**Escherichia coli glmU (Bifunctional protein GlmU)**

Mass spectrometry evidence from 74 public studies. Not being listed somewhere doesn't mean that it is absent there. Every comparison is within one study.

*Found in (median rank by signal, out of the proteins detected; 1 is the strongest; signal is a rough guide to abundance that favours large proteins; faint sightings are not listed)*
cultured cells (Escherichia coli with Escherichia virus T7); rank 300 of 2700 (1 study)
adhered cells; rank 320 of 1000 (1 study)
cultured cells (Escherichia coli with Piromyces finnis); rank 430 of 1600 (1 study)
cultured cells; rank 470 of 1700 (62 studies, middle half 390 to 550)
cultured cells (Escherichia coli with Eggerthella lenta); rank 460 of 1300 (1 study)
cultured cells (Escherichia coli with Escherichia phage hildybeyeler); rank 670 of 2400 (1 study)
biofilm; rank 660 of 2100 (2 studies, 660 to 670)
biofilm (Proteus mirabilis with Escherichia coli); rank 2000 of 5300 (1 study)
biofilm (Proteus mirabilis with Escherichia coli with Enterococcus faecalis); rank 2400 of 5700 (1 study)
SNU-C5 cells (Homo sapiens with Escherichia coli); rank 5500 of 9100 (1 study)

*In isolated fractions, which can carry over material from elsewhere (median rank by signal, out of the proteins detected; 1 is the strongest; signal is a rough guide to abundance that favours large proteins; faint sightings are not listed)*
cultured cells, soluble high molecular weight fraction; rank 270 of 1800 (1 study)
culture medium (Escherichia phage lambda with Escherichia coli); rank 390 of 1500 (1 study)
cultured cells, soluble fraction; rank 490 of 2100 (1 study)
cultured cells, insoluble fraction; rank 500 of 2100 (1 study)
cultured cells, protein aggregates; rank 630 of 2400 (1 study)

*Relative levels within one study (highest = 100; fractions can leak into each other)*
fractions of cultured cells: Tris-soluble fraction 100, Tris/Triton X-100-soluble fraction 36

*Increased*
Escherichia coli K-12 cells growing in LB | 90 min outgrowth vs stationary phase (0 min) | 2.5x (n=2)
OOPS interphase (protein-RNA adducts) from UV-cross-linked Escherichia coli cells | RNase digestion vs no RNase | 2.1x (n=4)
engineered formatotrophic Escherichia coli K4 strains carrying the mevalonate pathway plasmid | evolved K4Me1 vs K4e parental strain, during mevalonate production | 1.8x (n=4)
Escherichia coli BW25113 cells grown in M9 minimal medium | glucose plus casamino acids vs glucose only, wild type | 1.7x (n=3)
human SNU-C5 colorectal cancer cells | EPEC-1 infection (2 h) vs uninfected | 21x (n=2)
human SNU-C5 colorectal cancer cells | EPEC-2 infection (2 h) vs uninfected | 18x (n=2)
human SNU-C5 colorectal cancer cells | EPEC-1 TirAA infection (2 h) vs uninfected | 27x (n=2)

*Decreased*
engineered formatotrophic Escherichia coli K4 strains | evolved K4Me2 vs K4e parental strain | 1.8x (n=3)

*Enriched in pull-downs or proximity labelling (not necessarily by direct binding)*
probe-labelled proteins enriched from live Escherichia coli K12 ΔpdxJ cells | PL5 probe enrichment vs DMSO | 2.2x (n=3)
probe-labelled proteins enriched from live Escherichia coli K12 ΔpdxJ cells | PL8 probe enrichment vs DMSO | 2.4x (n=3)
probe-labelled proteins enriched from live Escherichia coli K12 ΔpdxJ cells | PL10 probe enrichment vs DMSO | 2.2x (n=3)
probe-labelled proteins enriched from live Escherichia coli K12 ΔpdxJ cells | PL11 probe enrichment vs DMSO | 7.2x (n=3)

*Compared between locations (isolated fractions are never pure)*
Escherichia coli K-12 MG1655 cells grown in LB to early stationary phase | Tris/Triton X-100-soluble fraction vs Tris-soluble fraction | 1.9x lower (n=3)